# OAT – Ornithine aminotransferase in Plasmodium falciparum

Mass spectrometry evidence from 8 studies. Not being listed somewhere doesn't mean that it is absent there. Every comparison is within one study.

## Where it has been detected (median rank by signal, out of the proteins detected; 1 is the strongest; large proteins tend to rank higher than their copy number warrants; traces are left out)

• cultured cells: #6 of 3500 (3 studies, 5 to 7)
• stage V gametocytes: #8 of 2300 (1 study)
• ookinetes: #10 of 1400 (1 study)
• gametocytes: #56 of 3300 (2 studies, 6 to 110)

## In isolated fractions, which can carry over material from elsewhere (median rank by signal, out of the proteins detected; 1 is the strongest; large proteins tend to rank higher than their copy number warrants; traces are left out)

• gametocytes, 35-45% sucrose fraction: #120 of 1700 (1 study)
• gametocytes, 45-60% sucrose fraction: #130 of 1700 (1 study)
• gametocytes, 25-35% sucrose fraction: #140 of 1600 (1 study)

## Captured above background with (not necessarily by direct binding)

• anti-HA immunoprecipitates from Plasmodium falciparum DiCre clone II3 parasites in human erythrocytes at 16 h post-invasion | PfAP2-P-3HA pull-down vs control pull-down | 3.2-fold (n=3)